Lipid changes in mouse cerebellum between 3 and 16 weeks of age

Cerebellum from PBS-perfused male and female C57BL/6NCrl mice was compared between 3 weeks of age, around weaning, and 16 weeks, young adulthood. Lipids were analysed by reversed-phase LC-MS in negative ion mode. During this interval cerebellar myelination matures and the diet changes from milk to solid food.

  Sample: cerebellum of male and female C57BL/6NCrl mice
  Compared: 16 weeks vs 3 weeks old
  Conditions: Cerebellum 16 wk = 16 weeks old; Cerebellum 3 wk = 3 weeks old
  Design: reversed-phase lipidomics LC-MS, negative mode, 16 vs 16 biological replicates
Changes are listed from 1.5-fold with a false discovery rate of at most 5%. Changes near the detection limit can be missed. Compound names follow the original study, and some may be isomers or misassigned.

Of 345 compounds tested, 53 were higher and 62 lower in “Cerebellum 16 wk” than in “Cerebellum 3 wk”.

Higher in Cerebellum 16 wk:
  PI 18:0_20:1; 12x, 16/16 agree, q=0.001
  PC O-42:6 or PC P-42:5; 8x, 12/16 agree, q=0.02
  PE 23:0_18:1; 5.7x, 16/16 agree, q=0.006
  PA 18:0_18:1; 4.4x, 16/16 agree, q=0.0005
  PE O-37:3 or PE P-37:2; 4.3x, 16/16 agree, q=2e-05
  PE O-38:3 or PE P-38:2; 4x, 16/16 agree, q=8e-05
  PE O-22:2_22:4 or PE P-22:1_22:4; 3.9x, 16/16 agree, q=0.02
  PI 16:0_20:1; 3.7x, 16/16 agree, q=2e-07
  Cholesterol sulfate; 3.6x, 16/16 agree, q=5e-08
  PA 18:1_18:1; 3.5x, 15/16 agree, q=0.009
  PE 18:1_19:1; 3.4x, 15/16 agree, q=0.004
  PE O-37:2 or PE P-37:1; 3.4x, 16/16 agree, q=0.0002
  PA 16:0_20:4; 3.3x, 15/16 agree, q=0.04
  PA 18:0_20:4; 3.3x, 16/16 agree, q=0.003
  SM 41:2; 3.2x, 16/16 agree, q=8e-05
  PA 16:0_18:1; 3.1x, 16/16 agree, q=0.007
  PS O-16:1_18:1 or PS P-16:0_18:1; 3.1x, 16/16 agree, q=0.03
  PE P-39:1 or PE O-39:2; 3x, 16/16 agree, q=0.008
  GM3 36:1;O2; 2.6x, 14/16 agree, q=0.007
  PE O-35:2 or PE P-35:1; 2.5x, 16/16 agree, q=2e-07
  PE O-38:2 or PE P-38:1; 2.5x, 16/16 agree, q=0.001
  PS 18:0_20:1; 2.3x, 16/16 agree, q=0.008
  EPA; 2.3x, 16/16 agree, q=7e-05
  PS 18:0_18:1; 2.3x, 16/16 agree, q=0.0003
  PE P-36:2 or PE O-36:3; 2.2x, 16/16 agree, q=1e-06
  PE O-40:6 or PE P-40:5; 2.2x, 16/16 agree, q=5e-05
  PE O-36:3 or PE P-36:2; 2.1x, 16/16 agree, q=5e-07
  PG 22:6_22:6; 2.1x, 16/16 agree, q=3e-06
  PE O-35:3 or PE P-35:2; 2.1x, 16/16 agree, q=0.0002
  PE P-36:1 or PE O-36:2; 2x, 16/16 agree, q=3e-06
  PE O-39:5 or PE P-39:4; 2x, 16/16 agree, q=0.002
  PS 18:1_22:1; 2x, 15/16 agree, q=0.02
  GlcCer 18:1;O2/24:1; 2x, 16/16 agree, q=0.006
  SM 37:1;O2; 1.9x, 16/16 agree, q=0.002
  PS 18:1_24:1; 1.9x, 15/16 agree, q=0.04
  PS 18:1_20:1; 1.9x, 16/16 agree, q=0.004
  PS O-18:1_22:6 or PS P-18:0_22:6; 1.9x, 16/16 agree, q=0.0003
  PG 20:4_20:4; 1.8x, 15/16 agree, q=0.003
  PG 18:0_18:1; 1.8x, 16/16 agree, q=0.0003
  PE 18:0_18:1; 1.8x, 16/16 agree, q=5e-05
  PI 16:0_20:5; 1.8x, 16/16 agree, q=0.003
  PG 16:0_18:1; 1.7x, 16/16 agree, q=7e-05
  PS 22:6_22:6; 1.6x, 15/16 agree, q=0.002
  PI 18:0_22:6; 1.6x, 16/16 agree, q=1e-05
  PI 18:0_18:2; 1.6x, 15/16 agree, q=0.0002
  SM 42:2;O2; 1.6x, 16/16 agree, q=0.001
  PE O-18:0_20:4; 1.6x, 16/16 agree, q=0.0005
  PG 20:4_22:6; 1.6x, 16/16 agree, q=0.002
  PG 16:0_22:6; 1.5x, 16/16 agree, q=0.0008
  PE O-38:6 or PE P-38:5; 1.5x, 16/16 agree, q=0.0002
  PS 18:1_18:1; 1.5x, 16/16 agree, q=0.0008
  PE 18:1_18:1; 1.5x, 16/16 agree, q=2e-05
  PG 18:1_22:6; 1.5x, 16/16 agree, q=0.001

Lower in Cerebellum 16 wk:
  PI 14:0_14:0; 130x, 16/16 agree, q=8e-07
  PE 18:0_24:5; 68x, 16/16 agree, q=4e-05
  PI 14:0_18:2; 52x, 16/16 agree, q=3e-05
  PI 34:3; 28x, 16/16 agree, q=4e-05
  FA 26:2; 21x, 16/16 agree, q=0.0005
  PE O-32:3 or PE P-32:2; 19x, 16/16 agree, q=0.0002
  PE 18:0_20:0; 15x, 16/16 agree, q=0.001
  PI 16:0_18:2; 12x, 16/16 agree, q=0.0002
  PI 16:0_16:1; 9.6x, 16/16 agree, q=8e-07
  FA 22:3; 6.5x, 16/16 agree, q=0.003
  Cer 42:1;O2; 6.3x, 16/16 agree, q=0.001
  FA 24:2; 5.9x, 16/16 agree, q=0.002
  PC O-38:5; 5.8x, 15/16 agree, q=0.01
  PE O-18:0_22:0; 5.2x, 16/16 agree, q=0.007
  PE O-36:6 or PE P-36:5; 5x, 15/16 agree, q=0.0004
  Cer 34:2;O2; 5x, 15/16 agree, q=0.02
  PI 14:0_16:0; 4.7x, 16/16 agree, q=5e-05
  GlcCer 34:2;O2; 4.6x, 16/16 agree, q=0.001
  Cer 32:1;O2; 4.2x, 16/16 agree, q=0.005
  PE 18:1_22:4; 4.1x, 15/16 agree, q=0.04
  PE 18:0_24:4; 3.7x, 16/16 agree, q=2e-05
  FA 24:4; 3.7x, 15/16 agree, q=0.007
  PE O-36:4 or PE P-36:3; 3.6x, 16/16 agree, q=0.001
  PE 20:4_22:4; 3.2x, 16/16 agree, q=2e-05
  PE O-40:1 or PE P-40:0; 3.2x, 14/16 agree, q=0.02
  PS 18:0_22:5; 3x, 16/16 agree, q=1e-06
  FA 22:2; 2.9x, 16/16 agree, q=0.0009
  PE 20:1_20:2 or PE 18:1_22:2; 2.8x, 16/16 agree, q=0.001
  Cer 40:2;O2; 2.8x, 16/16 agree, q=0.002
  FA 26:1; 2.7x, 16/16 agree, q=0.001
  PE O-36:1 or PE P-36:0; 2.7x, 16/16 agree, q=0.001
  FA 36:0; 2.6x, 16/16 agree, q=0.01
  FA 28:0; 2.5x, 16/16 agree, q=0.0008
  PI 36:3; 2.4x, 16/16 agree, q=0.01
  PE O-18:0_20:0; 2.4x, 15/16 agree, q=0.004
  PE 14:0_22:6; 2.4x, 16/16 agree, q=0.03
  FA 32:0; 2.3x, 16/16 agree, q=0.02
  LPS 18:0; 2.3x, 15/16 agree, q=0.01
  PE O-38:1 or PE P-38:0; 2.3x, 13/16 agree, q=0.03
  PE 18:0_22:5; 2.2x, 16/16 agree, q=3e-06
  Cer 42:2;O2; 2.1x, 16/16 agree, q=0.003
  PE O-38:8 or PE P-38:7; 2.1x, 15/16 agree, q=0.03
  PE O-16:0_16:1; 2.1x, 15/16 agree, q=0.002
  LPE 20:4; 2x, 16/16 agree, q=0.02
  PS 18:0_20:3; 2x, 16/16 agree, q=0.007
  PE O-32:2 or PE P-32:1; 1.9x, 16/16 agree, q=0.0001
  LPS 22:6; 1.9x, 15/16 agree, q=0.05
  PI O-18:0_20:4; 1.9x, 16/16 agree, q=4e-05
  FA 20:2; 1.9x, 15/16 agree, q=0.002
  PI 18:0_22:5; 1.8x, 16/16 agree, q=0.003
  Cer 34:0;O2; 1.8x, 16/16 agree, q=0.008
  FA 22:4; 1.8x, 15/16 agree, q=0.007
  PE 18:1_20:2 or PE 20:1_18:2; 1.7x, 16/16 agree, q=0.0005
  PE O-36:5 or PE P-36:4; 1.7x, 14/16 agree, q=0.02
  Cer 34:1;O2; 1.7x, 15/16 agree, q=0.02
  PE O-32:1 or PE P-32:0; 1.6x, 16/16 agree, q=7e-05
  PE O-38:5 or PE P-38:4; 1.6x, 15/16 agree, q=0.003
  PS 22:5_22:6; 1.6x, 16/16 agree, q=0.001
  PC O-34:1; 1.6x, 16/16 agree, q=0.0001
  Cerotic acid; 1.6x, 15/16 agree, q=0.004
  PE 16:0_22:4; 1.5x, 15/16 agree, q=0.001
  PS 16:0_18:1; 1.5x, 16/16 agree, q=0.007

Lipids carrying 14:0, 16:1 or 18:2 chains (PI 14:0_14:0, PI 14:0_18:2, PI 16:0_18:2) drop sharply, in line with the end of a milk-fat diet. Rising species include 20:1-containing PI, cholesterol sulfate, GM3 ganglioside, several phosphatidic acids and ether PE species.